Title: Oryctolagus cuniculus CES2, Cocaine esterase

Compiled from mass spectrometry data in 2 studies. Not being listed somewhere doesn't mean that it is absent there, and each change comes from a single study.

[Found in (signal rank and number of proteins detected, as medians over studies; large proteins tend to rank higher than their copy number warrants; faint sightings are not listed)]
heart left ventricle: #2300 of 4300 (1 study)

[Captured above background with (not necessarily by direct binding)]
Atp5 presequence-DHFR pull-down vs DHFR alone [anti-DHFR immunoprecipitates from rabbit reticulocyte lysate containing in vitro synthesized DHFR]: quantified only in Atp5-DHFR (n=3)
Oxa1 presequence-DHFR pull-down vs DHFR alone [anti-DHFR immunoprecipitates from rabbit reticulocyte lysate containing in vitro synthesized DHFR]: quantified only in Oxa1-DHFR (n=3)